UNC119B (Protein unc-119 homolog B), Homo sapiens [A6NIH7] (entries 1 to 223 of 446)

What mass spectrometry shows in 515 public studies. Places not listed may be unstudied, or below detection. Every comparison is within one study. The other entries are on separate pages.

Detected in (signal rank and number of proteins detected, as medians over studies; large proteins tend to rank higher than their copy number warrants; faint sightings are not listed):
- jejunal enteroids; rank 1300 of 6700 (1 study)
- stem cell-derived islets; rank 1200 of 4700 (1 study)
- bronchoalveolar lavage fluid; rank 970 of 3200 (2 studies, 750 to 1200)
- 22Rv1 cells; rank 1300 of 5200 (7 studies, 830 to 2700)
- neural progenitor cells; rank 1600 of 6500 (4 studies, 940 to 2900)
- iPSC-derived midbrain progenitor cells; rank 1600 of 6700 (1 study)
- NCI-H660 cells; rank 1900 of 9500 (1 study)
- diffuse intrinsic pontine glioma cells; rank 1000 of 2600 (1 study)
- pancreatic islets; rank 1700 of 6900 (1 study)
- prostate cancer cells; rank 2000 of 9600 (1 study)
- neural stem cells; rank 2000 of 8400 (2 studies, 1800 to 2300)
- skin fibroblasts; rank 1900 of 7300 (2 studies, 480 to 3300)
- differentiated neurons; rank 1300 of 3200 (1 study)
- iPSC-derived neural stem cells (Homo sapiens with Zika virus); rank 870 of 1500 (1 study)
- NIH:OVCAR-3 cells; rank 1600 of 4900 (1 study)
- telencephalic organoids; rank 1800 of 5900 (1 study)
- MD55A3 cells; rank 2100 of 7700 (1 study)
- iPSC-derived cardiomyocyte differentiation culture; rank 1600 of 4400 (1 study)
- pluripotent stem cells; rank 1800 of 5600 (1 study)
- iPSC-derived neural stem cells; rank 960 of 1500 (1 study)
- NT2-D1 cells; rank 1800 of 4800 (1 study)
- hESC-derived organoids; rank 2200 of 7200 (1 study)
- articular chondrocytes; rank 2200 of 7200 (1 study)
- retina; rank 1700 of 4100 (2 studies, 270 to 3100)
- double-positive cells; rank 2000 of 5800 (1 study)
- pancreas; rank 2100 of 6200 (1 study)
- iPSC-derived neural stem cells (Homo sapiens with Dengue virus); rank 1000 of 1500 (1 study)
- brain; rank 2000 of 5500 (2 studies, 1700 to 2300)
- mobilized peripheral blood CD34+ cells; rank 2500 of 8300 (1 study)
- glioma stem cells; rank 2500 of 8500 (2 studies, 2400 to 2600)
- B-ALL cells; rank 1200 of 1800 (1 study)
- exocrine pancreas; rank 2300 of 6700 (1 study)
- brain organoids (Homo sapiens with Oropouche virus); rank 2000 of 5200 (1 study)
- Jurkat cells; rank 2200 of 6500 (13 studies, middle half 2000 to 3200)
- cerebral organoids; rank 2100 of 5700 (8 studies, middle half 2000 to 2900)
- cultured adipocytes; rank 2200 of 6000 (1 study)
- T47D cells; rank 2200 of 5700 (4 studies, 1900 to 2600)
- prostate cancer organoids; rank 2400 of 7100 (1 study)
- HK-2 cells; rank 1900 of 4600 (2 studies, 1000 to 2900)
- BT-474 cells; rank 2200 of 5800 (4 studies, 2000 to 3100)
- stem cell-derived cerebral organoids; rank 2100 of 5600 (1 study)
- ES-2 cells; rank 2000 of 4800 (1 study)
- mammary xenograft tumor (Homo sapiens with Mus musculus); rank 2600 of 8100 (1 study)
- SW48 cells; rank 1700 of 3400 (1 study)
- LNCaP cells; rank 2300 of 6400 (4 studies, 1300 to 3300)
- synovial fibroblasts; rank 2200 of 6000 (1 study)
- LNCaP AI cells; rank 2400 of 6700 (1 study)
- SUM159PT cells; rank 2200 of 6000 (2 studies, 1900 to 2600)
- iPSC-derived astrocytes; rank 2400 of 6900 (2 studies, 2400 to 2500)
- OVCAR-8 cells; rank 2400 of 6600 (1 study)
- cervical squamous cell carcinoma cells; rank 2300 of 6300 (1 study)
- neural stem cell spheroids; rank 1500 of 2600 (1 study)
- H1299 cells; rank 2500 of 7300 (3 studies, 2200 to 3000)
- Ishikawa cells; rank 2200 of 5400 (2 studies, 2000 to 2300)
- skin tumor; rank 2400 of 6500 (1 study)
- PC-3 cells; rank 2500 of 6900 (5 studies, 1500 to 3200)
- embryoid bodies; rank 2600 of 7200 (1 study)
- IGROV1 cells; rank 2200 of 5200 (1 study)
- A2780 cells; rank 2600 of 7300 (3 studies, 2000 to 3800)
- LX-2 cells; rank 2600 of 7300 (2 studies)
- 1321N1 cells; rank 3200 of 11000 (1 study)
- LUHMES cells; rank 2100 of 4700 (2 studies, 1700 to 2400)
- neurons; rank 2300 of 5800 (1 study)
- KM12C cells; rank 2500 of 6800 (1 study)
- T24 cells; rank 2700 of 7700 (2 studies, 2300 to 3100)
- HAP1 cells; rank 2600 of 7200 (7 studies, 1300 to 3100)
- SK-MEL-28 cells; rank 3200 of 11000 (1 study)
- small airway; rank 1600 of 2600 (1 study)
- temporal cortex; rank 2200 of 4800 (2 studies, 1900 to 2500)
- patient-derived glioblastoma cells; rank 2000 of 4100 (1 study)
- SK-OV-3 cells; rank 2100 of 4400 (2 studies, 2000 to 2200)
- breast; rank 2700 of 7300 (1 study)
- OCI cells; rank 1700 of 2600 (1 study)
- LGG275 astrocytoma cells; rank 2300 of 5300 (1 study)
- HK-2 cells (Homo sapiens with Severe acute respiratory syndrome coronavirus 2); rank 2100 of 4300 (1 study)
- KM12 cells; rank 2700 of 6700 (1 study)
- HCT-15 cells; rank 2500 of 5900 (2 studies, 1900 to 3100)
- AML cells; rank 2500 of 5700 (2 studies, 1800 to 3200)
- Flp-In 293 cells; rank 2900 of 7700 (1 study)
- embryonic stem cells; rank 3100 of 9000 (3 studies, 2600 to 3200)
- hepatic progenitor cells; rank 1900 of 3400 (1 study)
- kidney organoids; rank 2000 of 3500 (1 study)
- OVSAHO cells; rank 2300 of 5000 (1 study)
- lung adenocarcinoma cells; rank 2800 of 7100 (2 studies, 2500 to 3100)
- induced pluripotent stem cells; rank 2900 of 7800 (12 studies, middle half 2400 to 3500)
- iPS cells; rank 2800 of 7100 (2 studies, 2700 to 2900)
- U-87 MG cells; rank 3000 of 7900 (2 studies, 2200 to 3800)
- EGI-1 cells; rank 2600 of 5800 (1 study)
- CHLA-266 cells; rank 1800 of 2700 (1 study)
- SQ20B cells; rank 1900 of 3200 (1 study)
- iPSC-derived podocytes; rank 2000 of 3400 (1 study)
- SW480 cells; rank 2900 of 7400 (6 studies, 2400 to 4000)
- prostate tumor orthograft (Homo sapiens with Mus musculus); rank 1900 of 3000 (1 study)
- HEK293 cells; rank 2800 of 6900 (31 studies, middle half 2300 to 3400)
- substantia nigra; rank 2400 of 5000 (2 studies, 1600 to 3300)
- cortical organoids; rank 2500 of 5400 (2 studies, 2400 to 2600)
- MCF-7 cells; rank 2900 of 7000 (14 studies, middle half 2700 to 4000)
- SCC61 cells; rank 2000 of 3300 (1 study)
- SW1463 cells; rank 3200 of 8600 (1 study)
- colon organoids; rank 3000 of 7500 (1 study)
- COR-L24 cells; rank 3200 of 8500 (1 study)
- HT-29 cells; rank 3200 of 8300 (4 studies, 3000 to 3900)
- QBI-293 cells; rank 2900 of 7000 (1 study)
- leukemic stem/progenitor cells; rank 3100 of 7800 (1 study)
- H441 cells; rank 3100 of 7700 (2 studies)
- SW620 cells; rank 2900 of 6700 (4 studies, 2400 to 3600)
- peripheral blood mononuclear cells; rank 2900 of 6600 (1 study)
- hTERT RPE-1 cells; rank 2800 of 6100 (2 studies, 2400 to 3100)
- oral squamous cell carcinoma; rank 2400 of 4600 (1 study)
- VL-17A cells; rank 2800 of 6100 (1 study)
- neuroepithelial stem cells; rank 2000 of 3200 (1 study)
- white matter; rank 2200 of 3600 (1 study)
- EBC-1 cells; rank 2600 of 5000 (2 studies, 1700 to 3500)
- SNU-387 cells; rank 2900 of 6300 (2 studies, 2300 to 3500)
- IMR-32 cells; rank 2100 of 3200 (1 study)
- KM12SM cells; rank 3000 of 6700 (1 study)
- SK-N-BE(2) cells; rank 3000 of 6800 (2 studies, 2600 to 3400)
- HEK293T cells; rank 2900 of 6300 (27 studies, middle half 2500 to 3600)
- lentoid bodies; rank 3400 of 8700 (1 study)
- HL-60 cells; rank 2800 of 5600 (2 studies, 2400 to 3100)
- dermal fibroblasts; rank 2900 of 6100 (4 studies, 2600 to 4000)
- SH-SY5Y cells; rank 3200 of 7500 (12 studies, middle half 2600 to 4100)
- OVCAR-3 cells; rank 3500 of 8700 (2 studies, 2500 to 4500)
- blastocyst; rank 2900 of 5800 (1 study)
- pluripotent stem cell-derived neurons; rank 2400 of 4100 (1 study)
- CD4+ T cells; rank 3300 of 7700 (2 studies, 2100 to 4600)
- AsPC-1 cells; rank 2400 of 4000 (1 study)
- Flp-In T-REx 293 cells; rank 3500 of 8300 (1 study)
- neutrophils; rank 2700 of 5000 (1 study)
- iPSC-derived cardiomyocytes; rank 3100 of 6500 (3 studies, 1900 to 3700)
- kidney; rank 3100 of 6400 (1 study)
- KURAMOCHI cells; rank 2700 of 5100 (1 study)
- adrenal gland; rank 3200 of 6900 (2 studies)
- teratoma; rank 2300 of 3400 (1 study)
- enteroids; rank 3100 of 6300 (1 study)
- A549 cells (Homo sapiens with Influenza A virus); rank 3300 of 7100 (4 studies, 2900 to 5700)
- DLD-1 cells; rank 3400 of 7800 (4 studies, 2900 to 3800)
- skin organoid epidermis; rank 3300 of 7100 (1 study)
- osteosarcoma cells; rank 3300 of 7100 (1 study)
- VCaP cells; rank 3300 of 7100 (1 study)
- BT40 cells; rank 2600 of 4600 (1 study)
- JSQ-3 cells; rank 2200 of 3300 (1 study)
- iPSC-derived dopaminergic neurons; rank 3600 of 8800 (1 study)
- SaOS-2 cells; rank 2900 of 5400 (2 studies, 2000 to 3700)
- Kasumi-1 cells; rank 2600 of 4500 (2 studies, 1700 to 3500)
- memory T cells; rank 2900 of 5500 (1 study)
- Hs 578T cells; rank 2900 of 5500 (1 study)
- mesenchymal stem cells; rank 3400 of 7500 (1 study)
- OV81.2 cells; rank 3300 of 7200 (1 study)
- MDA-MB-231-LM2 cells; rank 2900 of 5600 (1 study)
- melanoma cells; rank 3100 of 6100 (2 studies, 2500 to 3700)
- medulloblastoma; rank 3500 of 7700 (2 studies, 3100 to 3800)
- MOLT-4 cells; rank 3100 of 6100 (1 study)
- A549 cells; rank 3400 of 7300 (17 studies, middle half 3000 to 4100)
- NB1 cells; rank 3600 of 8300 (2 studies, 3200 to 4100)
- Mast97 cells; rank 3700 of 8700 (1 study)
- lymphoma cell lines; rank 3800 of 9100 (1 study)
- heart left ventricle; rank 3000 of 5600 (2 studies, 1400 to 4500)
- skin; rank 2900 of 5400 (1 study)
- SK-N-BE(2)-C cells; rank 2700 of 4700 (1 study)
- NBL-S cells; rank 2500 of 3900 (1 study)
- bone marrow mesenchymal stem cells; rank 3400 of 7100 (1 study)
- kidney tubulointerstitium; rank 3300 of 6800 (1 study)
- RKO cells; rank 3400 of 7100 (4 studies, 3000 to 4000)
- HUVEC-CS cells; rank 3100 of 5900 (1 study)
- SNU-C5 cells (Homo sapiens with Escherichia coli); rank 3800 of 9100 (1 study)
- naive T cells; rank 3000 of 5400 (1 study)
- A549-ACE2 cells (Homo sapiens with Severe acute respiratory syndrome coronavirus 2); rank 2900 of 5200 (1 study)
- SNU-C5 cells; rank 3600 of 8000 (1 study)
- breast tumor; rank 2800 of 4700 (2 studies, 2600 to 3000)
- SK-MEL-2 cells; rank 3300 of 6600 (1 study)
- sperm; rank 2900 of 5000 (3 studies, 1400 to 3500)
- MCF10A cells; rank 3400 of 7200 (5 studies, 2700 to 4900)
- dental pulp stem cells; rank 2700 of 4400 (1 study)
- A549-ACE2 cells; rank 2900 of 5100 (1 study)
- T-REx-293 cells; rank 3400 of 7100 (2 studies, 3300 to 3600)
- bone marrow mesenchymal stromal cells; rank 3100 of 5800 (1 study)
- HepG2 cells; rank 3500 of 7400 (14 studies, middle half 3100 to 4000)
- KCNR cells; rank 3800 of 8700 (1 study)
- TEX cells; rank 3400 of 6800 (1 study)
- ML-2 cells; rank 3100 of 5800 (1 study)
- HEK293A cells; rank 2700 of 4400 (1 study)
- AC16 cells; rank 3300 of 6500 (2 studies, 2900 to 3800)
- HCT116 cells; rank 3300 of 6500 (16 studies, middle half 2800 to 3700)
- DKFZ-BT66 cells; rank 3100 of 5700 (1 study)
- umbilical vein endothelial cells; rank 3300 of 6200 (2 studies, 3200 to 3300)
- blood neutrophils; rank 2900 of 5000 (1 study)
- MAST109 cells; rank 3900 of 8700 (1 study)
- HEK293 Flp-In cells; rank 3800 of 8400 (1 study)
- DAOY cells; rank 3200 of 5900 (2 studies, 3100 to 3400)
- NB4 cells; rank 3200 of 6000 (1 study)
- OECM-1 cells; rank 3400 of 6700 (1 study)
- JHOC-5 cells; rank 3500 of 6900 (2 studies, 2000 to 4900)
- ovarian tumor; rank 3800 of 8100 (2 studies, 3200 to 4400)
- peripheral blood leukocytes; rank 2700 of 4100 (1 study)
- iPSC-derived cardiac cells; rank 3500 of 6800 (1 study)
- medulloblastoma tumor; rank 3800 of 8300 (1 study)
- OPM-2 cells; rank 3800 of 8100 (1 study)
- CD34+ hematopoietic stem/progenitor cells; rank 3500 of 7000 (1 study)
- BJ-5ta cells; rank 3400 of 6400 (1 study)
- DKFZ-BT40 cells; rank 3200 of 5600 (1 study)
- iPSC-derived neuronal cells; rank 3700 of 7600 (1 study)
- MM.1S cells; rank 3400 of 6400 (4 studies, 3000 to 4300)
- differentiated neural progenitor cells; rank 3300 of 5900 (1 study)
- GAMG cells; rank 3600 of 7000 (2 studies, 3400 to 3700)
- BT-549 cells; rank 3600 of 7000 (3 studies, 2500 to 4000)
- thoracic aorta; rank 3500 of 6800 (1 study)
- jejunal mucosa; rank 3400 of 6400 (1 study)
- MRC-5 cells; rank 3300 of 5900 (1 study)
- colon cancer cells; rank 3400 of 6100 (1 study)
- CaOV3 cells; rank 3100 of 5000 (1 study)
- U1 cells (Homo sapiens with Human immunodeficiency virus 1); rank 3500 of 6400 (1 study)
- granulosa cells; rank 3300 of 5700 (1 study)
- MEL202 R625G-DEG cells; rank 3800 of 7900 (1 study)
- Caco-2 cells; rank 3400 of 5900 (2 studies, 2800 to 3900)
- ME-1 cells; rank 3300 of 5800 (1 study)
- BeWo b30 cells; rank 2800 of 4000 (1 study)
- OCI-AML3 cells; rank 3200 of 5200 (2 studies, 2600 to 3700)
- cardiac organoids; rank 3600 of 6600 (1 study)
- iPSC-derived midbrain dopaminergic neurons; rank 3600 of 6800 (2 studies, 3200 to 4000)
- MRC-5 cells (Homo sapiens with Simian adenovirus Y25 with Severe acute respiratory syndrome coronavirus 2); rank 3400 of 5900 (1 study)
- LM2 cells; rank 3800 of 7400 (1 study)
- MV4-11 cells; rank 3800 of 7400 (3 studies, 3100 to 3900)